**Vitis vinifera VIT_07s0005g00030, Glutathione transferase**

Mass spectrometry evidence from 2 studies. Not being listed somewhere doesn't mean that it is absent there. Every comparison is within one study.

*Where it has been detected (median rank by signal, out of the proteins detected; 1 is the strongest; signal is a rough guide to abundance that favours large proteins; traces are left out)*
- leaf (Vitis vinifera with Grapevine red blotch virus) [no. 1900 of 3000 (1 study)]
- leaf [no. 2000 of 2900 (1 study)]

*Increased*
- veraison vs pre-veraison, in berry mesocarp of Niagara Rosada grapevine: 1.9× (n=3)
- post-veraison vs pre-veraison, in berry mesocarp of Niagara Rosada grapevine: 2× (n=3)